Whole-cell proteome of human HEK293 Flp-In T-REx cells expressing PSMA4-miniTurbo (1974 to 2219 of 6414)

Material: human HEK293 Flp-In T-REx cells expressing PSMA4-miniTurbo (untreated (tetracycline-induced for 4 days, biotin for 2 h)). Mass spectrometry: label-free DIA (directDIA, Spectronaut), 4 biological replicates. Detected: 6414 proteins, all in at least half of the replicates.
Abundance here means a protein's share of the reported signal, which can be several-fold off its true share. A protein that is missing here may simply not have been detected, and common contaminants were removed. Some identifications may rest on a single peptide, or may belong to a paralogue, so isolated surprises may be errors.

1974. GSTZ1, Maleylacetoacetate isomerase — 140 ppm
1975. CDK5, Cyclin-dependent kinase 5 — 140 ppm
1976. EEF1AKMT1, EEF1A lysine methyltransferase 1 — 140 ppm
1977. GRWD1, Glutamate-rich WD repeat-containing protein 1 — 140 ppm
1978. PLIN3, Perilipin-3 — 140 ppm
1979. SYNJ2BP, Synaptojanin-2-binding protein — 140 ppm
1980. CIAO2B, Cytosolic iron-sulfur assembly component 2B — 140 ppm
1981. VKORC1L1, Vitamin K epoxide reductase complex subunit 1-like protein 1 — 140 ppm
1982. EIF4B, Eukaryotic translation initiation factor 4B — 140 ppm
1983. CMPK1, UMP-CMP kinase — 140 ppm
1984. DBT, Lipoamide acyltransferase component of branched-chain alpha-keto acid dehydrogenase complex, mitochondrial — 140 ppm
1985. TRAPPC5, Trafficking protein particle complex subunit 5 — 140 ppm
1986. PDCL3, Phosducin-like protein 3 — 140 ppm
1987. EDC3, Enhancer of mRNA-decapping protein 3 — 140 ppm
1988. MRPL38, Large ribosomal subunit protein mL38 — 140 ppm
1989. SLC30A7, Zinc transporter 7 — 140 ppm
1990. BCAT2, Branched-chain-amino-acid aminotransferase, mitochondrial — 140 ppm
1991. EPS15L1, Epidermal growth factor receptor substrate 15-like 1 — 140 ppm
1992. C8orf82, UPF0598 protein C8orf82 — 140 ppm
1993. POMP, Proteasome maturation protein — 140 ppm
1994. NUDT4, Diphosphoinositol polyphosphate phosphohydrolase 2 — 140 ppm
1995. YTHDF3, YTH domain-containing family protein 3 — 140 ppm
1996. AP1G1, AP-1 complex subunit gamma-1 — 140 ppm
1997. SEC31A, Protein transport protein Sec31A — 140 ppm
1998. ZC3H15, Zinc finger CCCH domain-containing protein 15 — 140 ppm
1999. MAP1B, Microtubule-associated protein 1B — 140 ppm
2000. CXorf38, Uncharacterized protein CXorf38 — 140 ppm
2001. CCS, Copper chaperone for superoxide dismutase — 140 ppm
2002. NUDT1, Oxidized purine nucleoside triphosphate hydrolase — 140 ppm
2003. HTRA2, Serine protease HTRA2, mitochondrial — 140 ppm
2004. NOP10, H/ACA ribonucleoprotein complex subunit 3 — 140 ppm
2005. KDM1A, Lysine-specific histone demethylase 1A — 140 ppm
2006. SH3GLB1, Endophilin-B1 — 140 ppm
2007. SNRPB2, U2 small nuclear ribonucleoprotein B'' — 140 ppm
2008. DRAP1, Dr1-associated corepressor — 140 ppm
2009. SKIC2, Superkiller complex protein 2 — 140 ppm
2010. SNX6, Sorting nexin-6 — 140 ppm
2011. RAB6A, Ras-related protein Rab-6A — 140 ppm
2012. RHOA, Transforming protein RhoA — 140 ppm
2013. TMT1A, Thiol S-methyltransferase TMT1A — 140 ppm
2014. NAA25, N-alpha-acetyltransferase 25, NatB auxiliary subunit — 140 ppm
2015. ERG28, Ergosterol biosynthetic protein 28 homolog — 140 ppm
2016. RPS19, Small ribosomal subunit protein eS19 — 140 ppm
2017. TTC1, Tetratricopeptide repeat protein 1 — 140 ppm
2018. LEMD2, LEM domain-containing protein 2 — 140 ppm
2019. CREG1, Protein CREG1 — 140 ppm
2020. IKBIP, Inhibitor of nuclear factor kappa-B kinase-interacting protein — 140 ppm
2021. STX12, Syntaxin-12 — 140 ppm
2022. GLB1, Beta-galactosidase — 140 ppm
2023. TM9SF2, Transmembrane 9 superfamily member 2 — 140 ppm
2024. MPC1, Mitochondrial pyruvate carrier 1 — 130 ppm
2025. MRPL3, Large ribosomal subunit protein uL3m — 130 ppm
2026. RTN4, Reticulon-4 — 130 ppm
2027. DUSP3, Dual specificity protein phosphatase 3 — 130 ppm
2028. KPNA1, Importin subunit alpha-5 — 130 ppm
2029. ARL6IP6, ADP-ribosylation factor-like protein 6-interacting protein 6 — 130 ppm
2030. UBA3, NEDD8-activating enzyme E1 catalytic subunit — 130 ppm
2031. CCAR1, Cell division cycle and apoptosis regulator protein 1 — 130 ppm
2032. FANCI, Fanconi anemia group I protein — 130 ppm
2033. GTF2A1, Transcription initiation factor IIA subunit 1 — 130 ppm
2034. PPP2R2D, Serine/threonine-protein phosphatase 2A 55 kDa regulatory subunit B delta isoform — 130 ppm
2035. OVCA2, Esterase OVCA2 — 130 ppm
2036. SACM1L, Phosphatidylinositol-3-phosphatase SAC1 — 130 ppm
2037. MOGS, Mannosyl-oligosaccharide glucosidase — 130 ppm
2038. PRPF3, U4/U6 small nuclear ribonucleoprotein Prp3 — 130 ppm
2039. CLPTM1L, Lipid scramblase CLPTM1L — 130 ppm
2040. FAM241A, Uncharacterized protein FAM241A — 130 ppm
2041. REEP4, Receptor expression-enhancing protein 4 — 130 ppm
2042. NVL, Nuclear valosin-containing protein-like — 130 ppm
2043. RPS15, Small ribosomal subunit protein uS19 — 130 ppm
2044. PITRM1, Presequence protease, mitochondrial — 130 ppm
2045. POLR2B, DNA-directed RNA polymerase II subunit RPB2 — 130 ppm
2046. GNB1L, Guanine nucleotide-binding protein subunit beta-like protein 1 — 130 ppm
2047. ARL8B, ADP-ribosylation factor-like protein 8B — 130 ppm
2048. GOLT1B, Vesicle transport protein GOT1B — 130 ppm
2049. EXOSC5, Exosome complex component RRP46 — 130 ppm
2050. AP2M1, AP-2 complex subunit mu — 130 ppm
2051. GET1, Guided entry of tail-anchored proteins factor 1 — 130 ppm
2052. RETREG3, Reticulophagy regulator 3 — 130 ppm
2053. PYGM, Glycogen phosphorylase, muscle form — 130 ppm
2054. SNAP23, Synaptosomal-associated protein 23 — 130 ppm
2055. CORO7, Coronin-7 — 130 ppm
2056. PBDC1, Protein PBDC1 — 130 ppm
2057. GATAD2B, Transcriptional repressor p66-beta — 130 ppm
2058. NELFB, Negative elongation factor B — 130 ppm
2059. CCNK, Cyclin-K — 130 ppm
2060. NOB1, RNA-binding protein NOB1 — 130 ppm
2061. MAP2K2, Dual specificity mitogen-activated protein kinase kinase 2 — 130 ppm
2062. SAP30BP, SAP30-binding protein — 130 ppm
2063. MAD2L1BP, MAD2L1-binding protein — 130 ppm
2064. DPH2, 2-(3-amino-3-carboxypropyl)histidine synthase subunit 2 — 130 ppm
2065. RPS29, Small ribosomal subunit protein uS14 — 130 ppm
2066. DHRS7, Dehydrogenase/reductase SDR family member 7 — 130 ppm
2067. HEBP1, Heme-binding protein 1 — 130 ppm
2068. FDXR, NADPH:adrenodoxin oxidoreductase, mitochondrial — 130 ppm
2069. CA8, Carbonic anhydrase-related protein — 130 ppm
2070. THOC3, THO complex subunit 3 — 130 ppm
2071. MRPL32, Large ribosomal subunit protein bL32m — 130 ppm
2072. NDUFA12, NADH dehydrogenase [ubiquinone] 1 alpha subcomplex subunit 12 — 130 ppm
2073. HACL1, 2-hydroxyacyl-CoA lyase 1 — 130 ppm
2074. DCTN6, Dynactin subunit 6 — 130 ppm
2075. GORASP2, Golgi reassembly-stacking protein 2 — 130 ppm
2076. MZT1, Mitotic-spindle organizing protein 1 — 130 ppm
2077. BROX, BRO1 domain-containing protein BROX — 130 ppm
2078. UQCC1, Ubiquinol-cytochrome c reductase complex assembly factor 1 — 130 ppm
2079. ATG4B, Cysteine protease ATG4B — 130 ppm
2080. GCDH, Glutaryl-CoA dehydrogenase, mitochondrial — 130 ppm
2081. ARPC1A, Actin-related protein 2/3 complex subunit 1A — 130 ppm
2082. SPC25, Kinetochore protein Spc25 — 130 ppm
2083. ASF1B, Histone chaperone ASF1B — 130 ppm
2084. HIBCH, 3-hydroxyisobutyryl-CoA hydrolase, mitochondrial — 130 ppm
2085. AP3B1, AP-3 complex subunit beta-1 — 130 ppm
2086. GOLPH3L, Golgi phosphoprotein 3-like — 130 ppm
2087. PALS2, Protein PALS2 — 130 ppm
2088. ARHGEF2, Rho guanine nucleotide exchange factor 2 — 130 ppm
2089. MRPL2, Large ribosomal subunit protein uL2m — 130 ppm
2090. METAP1, Methionine aminopeptidase 1 — 130 ppm
2091. CYB5R1, NADH-cytochrome b5 reductase 1 — 130 ppm
2092. CD59, CD59 glycoprotein — 130 ppm
2093. LSM1, U6 snRNA-associated Sm-like protein LSm1 — 130 ppm
2094. LSS, Lanosterol synthase — 130 ppm
2095. CPOX, Oxygen-dependent coproporphyrinogen-III oxidase, mitochondrial — 130 ppm
2096. STEEP1, STING ER exit protein — 130 ppm
2097. NRDC, Nardilysin — 130 ppm
2098. FNTA, Protein farnesyltransferase/geranylgeranyltransferase type-1 subunit alpha — 130 ppm
2099. AFG3L2, Mitochondrial inner membrane m-AAA protease component AFG3L2 — 130 ppm
2100. GINS1, DNA replication complex GINS protein PSF1 — 130 ppm
2101. RDH11, Retinol dehydrogenase 11 — 130 ppm
2102. PLBD2, Putative phospholipase B-like 2 — 130 ppm
2103. BNIP1, Vesicle transport protein SEC20 — 130 ppm
2104. AAGAB, Alpha- and gamma-adaptin-binding protein p34 — 130 ppm
2105. FMR1, Fragile X messenger ribonucleoprotein 1 — 130 ppm
2106. LXN, Latexin — 130 ppm
2107. PAPSS1, Bifunctional 3'-phosphoadenosine 5'-phosphosulfate synthase 1 — 130 ppm
2108. SDHD, Succinate dehydrogenase [ubiquinone] cytochrome b small subunit, mitochondrial — 130 ppm
2109. TWF2, Twinfilin-2 — 130 ppm
2110. CLPB, Mitochondrial disaggregase — 130 ppm
2111. NELFE, Negative elongation factor E — 130 ppm
2112. APOBEC3C, DNA dC->dU-editing enzyme APOBEC-3C — 130 ppm
2113. DYM, Dymeclin — 130 ppm
2114. PRIM2, DNA primase large subunit — 130 ppm
2115. GON7, EKC/KEOPS complex subunit GON7 — 130 ppm
2116. FBL, rRNA 2'-O-methyltransferase fibrillarin — 130 ppm
2117. ARMC6, Armadillo repeat-containing protein 6 — 130 ppm
2118. EIF5B, Eukaryotic translation initiation factor 5B — 130 ppm
2119. PPP3CA, Protein phosphatase 3 catalytic subunit alpha — 130 ppm
2120. PPP4R3A, Serine/threonine-protein phosphatase 4 regulatory subunit 3A — 130 ppm
2121. SUCLG1, Succinate--CoA ligase [ADP/GDP-forming] subunit alpha, mitochondrial — 130 ppm
2122. LGALS3, Galectin-3 — 130 ppm
2123. TBCD, Tubulin-specific chaperone D — 130 ppm
2124. TOM1L1, TOM1-like protein 1 — 130 ppm
2125. PAXX, Protein PAXX — 130 ppm
2126. MLEC, Malectin — 130 ppm
2127. PTS, 6-pyruvoyl tetrahydrobiopterin synthase — 130 ppm
2128. DERPC, Decreased expression in renal and prostate cancer protein — 130 ppm
2129. SLC1A3, Excitatory amino acid transporter 1 — 130 ppm
2130. FOXC1, Forkhead box protein C1 — 130 ppm
2131. NCDN, Neurochondrin — 130 ppm
2132. ABCF2, ATP-binding cassette sub-family F member 2 — 130 ppm
2133. ZNF593, Zinc finger protein 593 — 130 ppm
2134. GPAA1, GPI-anchor transamidase component GPAA1 — 130 ppm
2135. PTK7, Inactive tyrosine-protein kinase 7 — 130 ppm
2136. GLRX5, Glutaredoxin-related protein 5, mitochondrial — 130 ppm
2137. HNRNPH2, Heterogeneous nuclear ribonucleoprotein H2 — 130 ppm
2138. OTULIN, Ubiquitin thioesterase otulin — 130 ppm
2139. XRCC1, DNA repair protein XRCC1 — 130 ppm
2140. MMUT, Methylmalonyl-CoA mutase, mitochondrial — 130 ppm
2141. RAB6B, Ras-related protein Rab-6B — 130 ppm
2142. CORO1B, Coronin-1B — 130 ppm
2143. GNA11, Guanine nucleotide-binding protein subunit alpha-11 — 130 ppm
2144. TBRG4, FAST kinase domain-containing protein 4 — 130 ppm
2145. MCFD2, Multiple coagulation factor deficiency protein 2 — 130 ppm
2146. GOSR1, Golgi SNAP receptor complex member 1 — 130 ppm
2147. RALA, Ras-related protein Ral-A — 130 ppm
2148. NDUFB1, NADH dehydrogenase [ubiquinone] 1 beta subcomplex subunit 1 — 130 ppm
2149. GATC, Glutamyl-tRNA(Gln) amidotransferase subunit C, mitochondrial — 130 ppm
2150. LETM1, Mitochondrial proton/calcium exchanger protein — 130 ppm
2151. WRNIP1, ATPase WRNIP1 — 130 ppm
2152. SERF2, Small EDRK-rich factor 2 — 130 ppm
2153. OCIAD2, OCIA domain-containing protein 2 — 130 ppm
2154. HSPA14, Heat shock 70 kDa protein 14 — 130 ppm
2155. IST1, IST1 homolog — 130 ppm
2156. NOC2L, Nucleolar complex protein 2 homolog — 130 ppm
2157. RPAP3, RNA polymerase II-associated protein 3 — 130 ppm
2158. OPA3, Optic atrophy 3 protein — 130 ppm
2159. MRPS26, Small ribosomal subunit protein mS26 — 130 ppm
2160. SLC38A2, Sodium-coupled neutral amino acid symporter 2 — 130 ppm
2161. SFXN2, Sideroflexin-2 — 130 ppm
2162. SRSF5, Serine/arginine-rich splicing factor 5 — 130 ppm
2163. GCA, Grancalcin — 130 ppm
2164. NUDCD1, NudC domain-containing protein 1 — 130 ppm
2165. CYTH3/CYTH1/CYTH2, Cytohesin-3 — 130 ppm
2166. TMSB10, Thymosin beta-10 — 130 ppm
2167. TFIP11, Tuftelin-interacting protein 11 — 130 ppm
2168. SRP14, Signal recognition particle 14 kDa protein — 130 ppm
2169. EMC2, ER membrane protein complex subunit 2 — 130 ppm
2170. CHCHD3, MICOS complex subunit MIC19 — 130 ppm
2171. SLC25A21, Mitochondrial 2-oxodicarboxylate carrier — 130 ppm
2172. RGS10, Regulator of G-protein signaling 10 — 130 ppm
2173. PPP3R1, Calcineurin subunit B type 1 — 130 ppm
2174. BANF1, Barrier-to-autointegration factor — 130 ppm
2175. COPRS, Coordinator of PRMT5 and differentiation stimulator — 130 ppm
2176. LAS1L, Ribosomal biogenesis protein LAS1L — 130 ppm
2177. POLR1D, DNA-directed RNA polymerases I and III subunit RPAC2 — 130 ppm
2178. AGPS, Alkyldihydroxyacetonephosphate synthase, peroxisomal — 130 ppm
2179. YBX1, Y-box-binding protein 1 — 130 ppm
2180. SEPTIN9, Septin-9 — 130 ppm
2181. COX15, Heme A synthase COX15 — 130 ppm
2182. THEM4, Acyl-coenzyme A thioesterase THEM4 — 130 ppm
2183. USP11, Ubiquitin carboxyl-terminal hydrolase 11 — 130 ppm
2184. GSTA4, Glutathione S-transferase A4 — 130 ppm
2185. TRNT1, CCA tRNA nucleotidyltransferase 1, mitochondrial — 130 ppm
2186. MTX2, Metaxin-2 — 130 ppm
2187. TRAF2, TNF receptor-associated factor 2 — 130 ppm
2188. ORC2, Origin recognition complex subunit 2 — 130 ppm
2189. TRMT1, tRNA (guanine(26)-N(2))-dimethyltransferase — 130 ppm
2190. KRI1, Protein KRI1 homolog — 130 ppm
2191. SRPRA, Signal recognition particle receptor subunit alpha — 130 ppm
2192. SNX1, Sorting nexin-1 — 130 ppm
2193. MRPL14, Large ribosomal subunit protein uL14m — 130 ppm
2194. ARPC5L, Actin-related protein 2/3 complex subunit 5-like protein — 130 ppm
2195. NPLOC4, Nuclear protein localization protein 4 homolog — 130 ppm
2196. TAX1BP3, Tax1-binding protein 3 — 130 ppm
2197. WDR44, WD repeat-containing protein 44 — 130 ppm
2198. LAMTOR2, Ragulator complex protein LAMTOR2 — 130 ppm
2199. MRPS25, Small ribosomal subunit protein mS25 — 130 ppm
2200. RRBP1, Ribosome-binding protein 1 — 130 ppm
2201. IPO11, Importin-11 — 130 ppm
2202. VPS45, Vacuolar protein sorting-associated protein 45 — 120 ppm
2203. APIP, Methylthioribulose-1-phosphate dehydratase — 120 ppm
2204. LAMTOR3, Ragulator complex protein LAMTOR3 — 120 ppm
2205. DPF2, Zinc finger protein ubi-d4 — 120 ppm
2206. SAP18, Histone deacetylase complex subunit SAP18 — 120 ppm
2207. ALKBH5, RNA demethylase ALKBH5 — 120 ppm
2208. WDR41, WD repeat-containing protein 41 — 120 ppm
2209. P4HA1, Prolyl 4-hydroxylase subunit alpha-1 — 120 ppm
2210. FBXO7, F-box only protein 7 — 120 ppm
2211. PMM2, Phosphomannomutase 2 — 120 ppm
2212. PKIB, cAMP-dependent protein kinase inhibitor beta — 120 ppm
2213. CHCHD4, Mitochondrial intermembrane space import and assembly protein 40 — 120 ppm
2214. SAFB, Scaffold attachment factor B1 — 120 ppm
2215. SCARB1, Scavenger receptor class B member 1 — 120 ppm
2216. SRP19, Signal recognition particle 19 kDa protein — 120 ppm
2217. TMED1, Transmembrane emp24 domain-containing protein 1 — 120 ppm
2218. COPG1, Coatomer subunit gamma-1 — 120 ppm
2219. TPM1, Tropomyosin alpha-1 chain — 120 ppm